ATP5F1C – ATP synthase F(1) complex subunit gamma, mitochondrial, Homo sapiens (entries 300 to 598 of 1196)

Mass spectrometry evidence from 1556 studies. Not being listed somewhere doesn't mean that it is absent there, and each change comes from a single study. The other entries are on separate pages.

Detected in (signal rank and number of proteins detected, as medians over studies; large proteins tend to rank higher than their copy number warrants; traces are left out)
  articular cartilage  no. 400 of 3800 (2 studies, 380 to 420)
  adipose tissue mast cells  no. 360 of 3000 (1 study)
  A375R cells  no. 490 of 5600 (1 study)
  bone marrow mesenchymal stem cells  no. 420 of 4000 (3 studies, 210 to 500)
  HMy2.C1R cells  no. 580 of 7700 (1 study)
  brain organoids (Homo sapiens with Oropouche virus)  no. 480 of 5200 (1 study)
  bladder cancer cell lines  no. 460 of 4900 (1 study)
  aortic endothelial cells  no. 520 of 6100 (2 studies, 460 to 580)
  Ewing sarcoma cells  no. 560 of 7300 (1 study)
  A2780 cells  no. 520 of 6100 (4 studies, 340 to 550)
  SK-HEP-1 cells  no. 400 of 3600 (1 study)
  UPMM3 cells  no. 380 of 3200 (1 study)
  HPNE cells  no. 460 of 4900 (1 study)
  skin organoid epidermis  no. 560 of 7100 (1 study)
  Jurkat cells  no. 510 of 5900 (18 studies, middle half 450 to 840)
  induced pluripotent stem cells  no. 550 of 7000 (20 studies, middle half 460 to 640)
  THP-1 macrophages  no. 420 of 4000 (10 studies, middle half 320 to 530)
  QBI-293 cells  no. 560 of 7000 (1 study)
  NB1 cells  no. 610 of 8300 (2 studies, 420 to 790)
  kidney endothelial cells  no. 620 of 8500 (1 study)
  midbrain organoids  no. 440 of 4400 (2 studies, 420 to 460)
  OCI-AML3 cells  no. 440 of 4300 (3 studies, 400 to 640)
  ovarian tumor  no. 570 of 7300 (3 studies, 530 to 620)
  jejunal enteroids  no. 550 of 6700 (1 study)
  CA1 region of hippocampus  no. 490 of 5300 (1 study)
  pancreatic ductal adenocarcinoma xenograft (Homo sapiens with Mus musculus)  no. 360 of 2800 (1 study)
  pelvis  no. 500 of 5400 (1 study)
  A549 cells (Homo sapiens with Influenza A virus)  no. 570 of 7100 (4 studies, 510 to 690)
  KMS-34 cells  no. 460 of 4700 (1 study)
  SK-MEL-2 cells  no. 550 of 6600 (1 study)
  mature monocyte-derived dendritic cells  no. 420 of 3800 (1 study)
  memory T cells  no. 500 of 5500 (1 study)
  MRC-5 cells (Homo sapiens with Simian adenovirus Y25 with Severe acute respiratory syndrome coronavirus 2)  no. 520 of 5900 (1 study)
  pancreas  no. 460 of 4500 (5 studies, 180 to 560)
  CD34+ bone marrow cells  no. 440 of 4100 (1 study)
  iPSC-derived midbrain progenitor cells  no. 560 of 6700 (1 study)
  OVCAR-3 cells  no. 590 of 7300 (3 studies, 85 to 800)
  ML-2 cells  no. 520 of 5800 (1 study)
  skin mast cells  no. 370 of 2900 (1 study)
  bone marrow leukemic blasts  no. 320 of 2200 (1 study)
  peripheral blood mononuclear cells  no. 530 of 5900 (5 studies, 390 to 1900)
  AC16 cells  no. 560 of 6500 (2 studies, 510 to 600)
  Caco-2 cells (Homo sapiens with Severe acute respiratory syndrome coronavirus 2)  no. 490 of 5100 (4 studies, 350 to 650)
  HCC1937 cells  no. 440 of 4100 (1 study)
  MAST109 cells  no. 650 of 8700 (1 study)
  LS174T cells  no. 480 of 4700 (2 studies, 380 to 580)
  sperm  no. 360 of 2600 (9 studies, middle half 200 to 650)
  NCI-H292 cells  no. 320 of 2000 (1 study)
  H441 cells  no. 610 of 7600 (3 studies, 370 to 1100)
  JeKo-1 cells  no. 520 of 5500 (1 study)
  HFFF-TERT fibroblasts (Homo sapiens with Vaccinia virus)  no. 590 of 6900 (2 studies, 420 to 760)
  HT-29 cells  no. 600 of 7100 (6 studies, 320 to 1600)
  THP-1 cells  no. 470 of 4400 (19 studies, middle half 330 to 630)
  luminal progenitor cells  no. 540 of 5800 (1 study)
  Mast97 cells  no. 660 of 8700 (1 study)
  placenta barrier model  no. 600 of 7000 (1 study)
  iPSC-derived astrocytes (Homo sapiens with JC polyomavirus)  no. 620 of 7600 (1 study)
  brain microvascular endothelial cells  no. 520 of 5300 (3 studies, 470 to 700)
  Hep3B2.1-7 cells  no. 580 of 6600 (1 study)
  SH-SY5Y cells  no. 600 of 7100 (15 studies, middle half 500 to 960)
  iPSC-derived cortical neurons  no. 530 of 5500 (2 studies, 440 to 610)
  Kasumi-1 cells  no. 480 of 4500 (3 studies, 340 to 2600)
  monocyte-derived mature dendritic cells (Homo sapiens with Human alphaherpesvirus 2)  no. 440 of 3900 (1 study)
  H4 neuroglioma cells  no. 420 of 3500 (1 study)
  blood platelets  no. 320 of 1900 (3 studies, 260 to 330)
  22Rv1 cells  no. 510 of 5100 (9 studies, middle half 210 to 720)
  HEK293T cells  no. 520 of 5300 (45 studies, middle half 390 to 790)
  pancreatic tumor epithelium  no. 410 of 3200 (1 study)
  monocyte-derived mature dendritic cells  no. 450 of 3900 (1 study)
  IMR-90 cells  no. 630 of 7500 (1 study)
  HLE-B3 cells  no. 490 of 4600 (1 study)
  SW480 cells  no. 580 of 6500 (9 studies, middle half 520 to 730)
  gastric cancer cell lines  no. 630 of 7500 (1 study)
  low-grade serous ovarian carcinoma cell lines  no. 540 of 5500 (1 study)
  iPSC-derived podocytes  no. 420 of 3400 (1 study)
  SF188 cells  no. 380 of 2800 (1 study)
  cerebral organoids  no. 540 of 5400 (9 studies, middle half 420 to 810)
  NCI-H660 cells  no. 710 of 9500 (1 study)
  hTERT-BJ-5ta fibroblasts  no. 360 of 2300 (1 study)
  fibroblasts  no. 560 of 5700 (6 studies, 260 to 950)
  MOLM-13 cells  no. 520 of 4800 (4 studies, 270 to 1200)
  esophageal epithelium  no. 370 of 2500 (1 study)
  olfactory neuroepithelial cells  no. 400 of 2900 (1 study)
  SUM159PT cells  no. 550 of 5600 (6 studies, 290 to 1100)
  cholangiocytes  no. 640 of 7500 (1 study)
  ventricular zone  no. 380 of 2600 (1 study)
  organotypic epidermis  no. 610 of 6700 (1 study)
  mature monocyte-derived dendritic cells (Homo sapiens with human herpesvirus 2)  no. 460 of 3800 (1 study)
  CaOV3 cells  no. 530 of 5000 (1 study)
  NCI-H2030 cells  no. 560 of 5600 (2 studies, 390 to 730)
  alveolar type 2 epithelial cells  no. 380 of 2600 (1 study)
  SK-N-BE(2)-C cells  no. 510 of 4700 (1 study)
  A375 cells  no. 560 of 5500 (15 studies, middle half 400 to 1000)
  SCaBER cells  no. 550 of 5400 (1 study)
  H1299 cells  no. 640 of 7300 (3 studies, 470 to 650)
  paraganglioma  no. 440 of 3500 (1 study)
  blood outgrowth endothelial cells  no. 690 of 8300 (1 study)
  visceral adipose tissue  no. 360 of 2300 (3 studies, 340 to 900)
  HFFF-TERT fibroblasts  no. 630 of 6900 (2 studies, 420 to 840)
  SNU-C5 cells (Homo sapiens with Escherichia coli)  no. 730 of 9100 (1 study)
  breast cell lines  no. 370 of 2300 (1 study)
  colon organoids  no. 440 of 3300 (3 studies, 300 to 620)
  monocyte-derived macrophages  no. 480 of 3900 (10 studies, middle half 360 to 580)
  LS1034 cells  no. 680 of 7900 (1 study)
  NCI-H1975 cells  no. 570 of 5500 (2 studies, 540 to 600)
  duodenum  no. 280 of 1300 (2 studies, 170 to 390)
  SCC-25 cells  no. 440 of 3300 (1 study)
  HL-60 cells  no. 480 of 3800 (5 studies, 260 to 980)
  naive T cells  no. 570 of 5400 (1 study)
  MD55A3 cells  no. 680 of 7700 (1 study)
  DKFZ-BT66 cells  no. 590 of 5700 (1 study)
  iPSC-derived cardiomyocyte differentiation culture  no. 520 of 4400 (1 study)
  pancreatic tumor  no. 560 of 5100 (4 studies, 440 to 890)
  NIH:OVCAR-3 cells  no. 550 of 4900 (1 study)
  KURAMOCHI cells  no. 560 of 5100 (1 study)
  HFF-1 cells (Homo sapiens with Human betaherpesvirus 5)  no. 560 of 5100 (1 study)
  ES-2 cells  no. 550 of 4800 (1 study)
  cancer cell lines  no. 660 of 6900 (2 studies, 490 to 830)
  HEL92.1.7 cells  no. 610 of 5800 (1 study)
  Caco-2 cells  no. 480 of 3600 (6 studies, 190 to 630)
  dermal lymphatic endothelial cells  no. 540 of 4600 (1 study)
  H1792 cells  no. 430 of 2900 (1 study)
  oral squamous cell carcinoma  no. 540 of 4600 (1 study)
  cardiac fibroblasts  no. 450 of 3200 (2 studies, 380 to 520)
  U1 cells (Homo sapiens with Human immunodeficiency virus 1)  no. 640 of 6400 (1 study)
  colorectal tumor  no. 510 of 4000 (5 studies, 320 to 730)
  CD34+ hematopoietic stem/progenitor cells  no. 670 of 7000 (1 study)
  HSC-6 cells  no. 460 of 3200 (1 study)
  A549 cells  no. 630 of 6200 (31 studies, middle half 400 to 820)
  QH cells  no. 480 of 3500 (1 study)
  pluripotent stem cells  no. 600 of 5600 (1 study)
  monocyte-derived dendritic cells  no. 370 of 2100 (1 study)
  NCI-H929 cells  no. 750 of 8500 (1 study)
  ascending colon  no. 380 of 2300 (1 study)
  embryonic stem cells  no. 680 of 7100 (6 studies, 340 to 1400)
  MCF7 cells  no. 530 of 4200 (36 studies, middle half 360 to 700)
  OCI-AML2 cells  no. 590 of 5200 (2 studies, 340 to 830)
  platelets  no. 470 of 3300 (6 studies, 340 to 930)
  SK-N-BE(2) cells (Homo sapiens with Human alphaherpesvirus 3)  no. 610 of 5600 (1 study)
  fibroblasts (Homo sapiens with human cytomegalovirus)  no. 660 of 6600 (1 study)
  keratinocytes  no. 520 of 4100 (6 studies, 410 to 1100)
  air-liquid interface bronchial epithelial cultures (Homo sapiens with Rhinovirus C)  no. 360 of 1900 (1 study)
  premotor cortex  no. 500 of 3700 (1 study)
  UPMM2 cells  no. 450 of 3000 (1 study)
  SD-1 cells  no. 620 of 5700 (1 study)
  vertebra  no. 620 of 5700 (1 study)
  dermal fibroblasts  no. 580 of 5000 (9 studies, middle half 520 to 820)
  SCC13 cells  no. 540 of 4400 (1 study)
  cultured breast cell line  no. 690 of 6900 (1 study)
  HFFF-TERT fibroblasts (Homo sapiens with Human betaherpesvirus 5)  no. 690 of 7000 (2 studies, 150 to 1200)
  SNU-C5 cells  no. 740 of 8000 (1 study)
  CD4+ T cells  no. 590 of 5200 (4 studies, 140 to 2100)
  HFF-1 cells  no. 570 of 4700 (4 studies, 400 to 1100)
  COR-L24 cells  no. 760 of 8500 (1 study)
  UMRC-2 cells  no. 410 of 2400 (1 study)
  SW620 cells  no. 590 of 5000 (6 studies, 380 to 760)
  CHLA-266 cells  no. 440 of 2700 (1 study)
  pancreatic islets  no. 570 of 4700 (3 studies, 530 to 2200)
  RCC4 cells  no. 660 of 6300 (1 study)
  PC-3 cells  no. 630 of 5800 (10 studies, middle half 490 to 760)
  B cells  no. 450 of 2900 (3 studies, 260 to 500)
  subcutaneous adipose tissue  no. 460 of 3100 (4 studies, 130 to 1000)
  DU145 cells  no. 660 of 6200 (2 studies, 440 to 880)
  adipocytes  no. 510 of 3700 (2 studies, 260 to 770)
  HSB-2 cells  no. 480 of 3300 (1 study)
  regulatory T cells  no. 470 of 3100 (1 study)
  SKOV3-IP1 cells  no. 670 of 6300 (1 study)
  adrenal medulla  no. 420 of 2400 (1 study)
  dermal microvascular endothelial cells  no. 690 of 6700 (2 studies, 520 to 860)
  low-density neutrophils  no. 480 of 3200 (1 study)
  cytotrophoblast progenitor cells  no. 460 of 2900 (1 study)
  colorectal cancer organoids  no. 580 of 4600 (4 studies, 260 to 800)
  Panc-1 cells  no. 640 of 5600 (8 studies, middle half 530 to 970)
  GSC456 glioblastoma stem cells  no. 720 of 7000 (1 study)
  naive B cells  no. 370 of 1800 (1 study)
  HCT116 cells  no. 610 of 5100 (34 studies, middle half 460 to 820)
  white matter  no. 390 of 2000 (6 studies, 190 to 580)
  U2OS cells  no. 600 of 4800 (20 studies, middle half 490 to 970)
  A549 cells (Homo sapiens with Human adenovirus C serotype 5)  no. 650 of 5600 (1 study)
  intervertebral disc (Homo sapiens with Mycobacterium tuberculosis)  no. 320 of 1400 (1 study)
  RKO cells  no. 630 of 5200 (9 studies, middle half 520 to 790)
  PEER cells  no. 510 of 3400 (1 study)
  CD8+ T cells  no. 420 of 2400 (4 studies, 240 to 930)
  iPSC-derived neuronal cells  no. 760 of 7600 (1 study)
  intestinal epithelial cell monolayers  no. 650 of 5500 (1 study)
  92-1 cells  no. 480 of 2900 (1 study)
  cancer-associated fibroblasts  no. 720 of 6700 (2 studies, 360 to 1100)
  esophagus  no. 460 of 2800 (6 studies, 290 to 950)
  imBMEP-A cells  no. 520 of 3500 (1 study)
  breast tumor  no. 540 of 3700 (8 studies, middle half 410 to 570)
  glioblastoma  no. 500 of 3200 (7 studies, 340 to 1200)
  ME-1 cells  no. 670 of 5800 (1 study)
  SK-N-SH cells (Homo sapiens with Severe acute respiratory syndrome coronavirus 2)  no. 600 of 4600 (1 study)
  metastatic pancreatic ductal adenocarcinoma tumor  no. 740 of 7000 (1 study)
  SIG-M5 cells  no. 680 of 5800 (1 study)
  gastric tumor tissue immune cells  no. 360 of 1600 (1 study)
  proximal colon  no. 350 of 1600 (1 study)
  intracellular in epithelial cells (Pseudomonas aeruginosa with Homo sapiens)  no. 580 of 4200 (1 study)
  Flp-In 293 cells  no. 780 of 7700 (1 study)
  amnion  no. 410 of 2100 (1 study)
  GP2d cells  no. 710 of 6200 (1 study)
  KARPAS-45 cells  no. 520 of 3400 (1 study)
  neural retina  no. 260 of 810 (1 study)
  CD3+ T cells  no. 510 of 3100 (1 study)
  H1944 cells  no. 470 of 2700 (1 study)
  ileal surface epithelium  no. 300 of 1100 (1 study)
  gastric tumor tissue  no. 350 of 1500 (1 study)
  U937 cells  no. 670 of 5400 (6 studies, 300 to 1200)
  T cells  no. 560 of 3700 (7 studies, 300 to 750)
  bone marrow stromal cells  no. 490 of 2800 (2 studies, 430 to 540)
  aortic smooth muscle cells  no. 670 of 5300 (1 study)
  skull  no. 600 of 4200 (2 studies, 420 to 780)
  UM-UC-3 cells  no. 590 of 4100 (2 studies, 340 to 840)
  C3A cells  no. 540 of 3400 (1 study)
  Huh1 cells  no. 710 of 5900 (2 studies, 350 to 1100)
  prostate tumor xenograft  no. 360 of 1500 (1 study)
  thymus  no. 510 of 3100 (1 study)
  iPSC-derived neural stem cells (Homo sapiens with Zika virus)  no. 360 of 1500 (1 study)
  HGEK-16 gingival keratinocytes (Homo sapiens with Aggregatibacter actinomycetemcomitans)  no. 540 of 3300 (1 study)
  Ishikawa cells  no. 680 of 5400 (2 studies, 570 to 790)
  ARPE-19 cells  no. 760 of 6600 (2 studies, 750 to 760)
  H4 cells  no. 670 of 5100 (1 study)
  OCI-AML5 cells  no. 720 of 5900 (1 study)
  SK-MEL-239 cells  no. 640 of 4700 (1 study)
  terminal ileum  no. 360 of 1500 (1 study)
  acute myeloid leukemia cells  no. 610 of 4300 (1 study)
  CCRF-CEM cells  no. 570 of 3600 (1 study)
  pancreatic stellate cells  no. 610 of 4200 (1 study)
  colorectal adenoma  no. 680 of 5200 (2 studies, 450 to 910)
  monocytes  no. 510 of 2900 (4 studies, 190 to 1500)
  colon submucosa/wall  no. 520 of 3000 (1 study)
  U-87 MG cells  no. 680 of 5200 (4 studies, 220 to 990)
  NCI-H838 cells  no. 530 of 3100 (1 study)
  umbilical vein endothelial cells  no. 610 of 4100 (6 studies, 340 to 760)
  AMO-1 cells  no. 600 of 3900 (2 studies, 410 to 790)
  distal colon  no. 380 of 1600 (1 study)
  BT-549 cells  no. 740 of 5900 (4 studies, 690 to 1000)
  SK-OV-3 cells  no. 640 of 4400 (4 studies, 340 to 2100)
  articular chondrocytes  no. 820 of 7200 (1 study)
  brown adipocytes  no. 530 of 3100 (1 study)
  U251 cells  no. 710 of 5400 (3 studies, 510 to 1100)
  T-ALL cells  no. 670 of 4800 (2 studies, 310 to 1000)
  ALL-SIL cells  no. 560 of 3300 (1 study)
  EOL-1 cells  no. 740 of 5900 (1 study)
  hematopoietic stem cells  no. 570 of 3500 (1 study)
  TEX cells  no. 800 of 6800 (1 study)
  coronary artery endothelial cells  no. 610 of 3900 (4 studies, 410 to 890)
  lung tumor  no. 670 of 4700 (5 studies, 390 to 1600)
  myospheres  no. 480 of 2500 (1 study)
  WM239A cells  no. 830 of 7200 (1 study)
  SUP-T1 cells  no. 510 of 2700 (2 studies, 400 to 620)
  granulosa cells  no. 620 of 4000 (4 studies, 320 to 840)
  placental villi  no. 560 of 3200 (1 study)
  coronary artery  no. 290 of 880 (1 study)
  DLD-1 cells  no. 640 of 4200 (8 studies, middle half 560 to 670)
  mural thrombus  no. 410 of 1700 (1 study)
  Mono-Mac-6 cells  no. 770 of 6000 (1 study)
  BPH1 cells  no. 400 of 1600 (1 study)
  thyroid  no. 440 of 1900 (3 studies, 200 to 570)
  bone marrow mesenchymal stromal cells  no. 700 of 4800 (2 studies, 280 to 1100)
  perirhinal cortex  no. 700 of 4900 (1 study)
  HPAF-II cells  no. 520 of 2700 (3 studies, 250 to 590)
  SNU-387 cells  no. 800 of 6300 (2 studies, 620 to 980)
  NT2 cells  no. 790 of 6100 (2 studies, 560 to 1000)
  Huh7 xenograft tumor (Homo sapiens with Mus musculus)  no. 670 of 4400 (1 study)
  P12-ICHIKAWA cells  no. 580 of 3300 (1 study)
  podocytes  no. 520 of 2700 (2 studies, 370 to 670)
  myotubes  no. 510 of 2500 (3 studies, 310 to 610)
  PNT1A cells  no. 740 of 5300 (1 study)
  iPSC-derived myoblasts  no. 770 of 5700 (1 study)
  lentoid bodies  no. 950 of 8700 (1 study)
  3D bone model  no. 590 of 3300 (1 study)
  BJ-5ta cells  no. 810 of 6400 (1 study)
  nasal mucosa  no. 500 of 2400 (2 studies, 380 to 620)
  IMR-32 cells  no. 570 of 3200 (1 study)
  ovary  no. 610 of 3600 (2 studies)
  GAMG cells  no. 850 of 7000 (2 studies, 740 to 960)
  MOLT-16 cells  no. 590 of 3400 (1 study)
  HPB-ALL cells  no. 580 of 3200 (1 study)
  mitral valve  no. 560 of 3000 (1 study)
  HaCaT cells  no. 510 of 2500 (9 studies, middle half 470 to 690)
  HMEC-1 cells  no. 590 of 3300 (1 study)
  intrahepatic cholangiocarcinoma cell lines  no. 530 of 2700 (1 study)
  iPSC-derived neural stem cells (Homo sapiens with Dengue virus)  no. 400 of 1500 (1 study)
  bone marrow mesenchymal progenitor cells  no. 600 of 3500 (1 study)
  conventional CD4+ T cells  no. 560 of 3000 (1 study)
  stem cell-derived islets  no. 700 of 4700 (1 study)
  TIG-3 cells  no. 840 of 6700 (1 study)
  A431/CCKBR cells  no. 610 of 3500 (1 study)
  dorsolateral prefrontal cortex  no. 550 of 2800 (1 study)
  Huh-7 Lunet cells  no. 540 of 2700 (1 study)
  KG-1 cells  no. 800 of 6000 (1 study)
  A549 cells (Homo sapiens with Influenza B virus)  no. 760 of 5300 (1 study)
  glioblastoma tumor  no. 580 of 3100 (1 study)
  gastric tumor stroma  no. 410 of 1500 (1 study)
  BEAS-2B cells  no. 750 of 5100 (2 studies, 560 to 940)
  iPSC-derived neural stem cells  no. 400 of 1500 (1 study)
  SW1990 cells  no. 880 of 7000 (1 study)
  SeAx cells  no. 620 of 3500 (1 study)